**Cdh8 – Cadherin-8 in Mus musculus [P97291]**

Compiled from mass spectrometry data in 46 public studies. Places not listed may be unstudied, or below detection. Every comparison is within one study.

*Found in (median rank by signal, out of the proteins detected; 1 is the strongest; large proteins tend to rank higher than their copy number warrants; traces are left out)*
• cerebrospinal fluid [rank 660 of 1800 (5 studies, 430 to 700)]
• dentate gyrus [rank 1400 of 4700 (1 study)]
• blood plasma [rank 1300 of 2400 (1 study)]
• primary neurons [rank 3300 of 9200 (1 study)]
• prefrontal cortex [rank 3000 of 5700 (2 studies, 2700 to 3300)]
• hippocampus [rank 3300 of 6600 (12 studies, middle half 2900 to 3900)]
• thalamus [rank 4100 of 8800 (1 study)]
• striatum [rank 3600 of 6500 (5 studies, 2800 to 3900)]
• cerebellum [rank 3700 of 6900 (1 study)]
• MIN6 cells [rank 4200 of 8300 (1 study)]
• brain [rank 4400 of 6900 (11 studies, middle half 3300 to 4800)]
• retina [rank 4600 of 7700 (1 study)]
• cerebral cortex [rank 4400 of 7000 (5 studies, 3000 to 4900)]
• cortical neurons [rank 5700 of 8600 (1 study)]
• liver [rank 6700 of 11000 (1 study)]
• kidney [rank 6800 of 11000 (1 study)]

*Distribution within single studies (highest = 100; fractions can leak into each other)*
• brain 100, liver 27, kidney 27
• hippocampus 100, striatum 83, septum 74, frontal cortex 73, down to cerebellum 27

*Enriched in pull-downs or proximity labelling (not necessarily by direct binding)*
• biotin-labeled proteins enriched from mouse cerebellum after in vivo photo-proximity labeling with GRID2 nanobody Nb381-DBF and labeling reagent 3 (Hyd-PEG4-dBt); light irradiation (100 mA) vs no light: quantified only in light 100 mA (n=2)
• primary hippocampal neurons from wild-type neonatal mice cultured to DIV12, biotinylated by antibody-guided proximity labeling; anti-IgLON5 antibody-induced IgLON5 cluster proximity labeling vs control IgG labeling: quantified only in anti-IgLON5 (n=4)

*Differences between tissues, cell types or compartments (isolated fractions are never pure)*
• Mus musculus; kidney vs brain: 3.8-fold lower (n=2)
• Mus musculus; liver vs brain: 3.8-fold lower (n=2)